ptpn13 – Tyrosine-protein phosphatase non-receptor type 13 in Danio rerio

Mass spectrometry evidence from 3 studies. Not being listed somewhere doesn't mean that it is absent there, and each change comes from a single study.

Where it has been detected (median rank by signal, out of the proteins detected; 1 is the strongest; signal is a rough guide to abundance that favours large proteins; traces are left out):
- larval trunk; rank 2900 of 6800 (1 study)
- liver; rank 3000 of 5200 (1 study)
- PAC2 cells; rank 4100 of 6400 (1 study)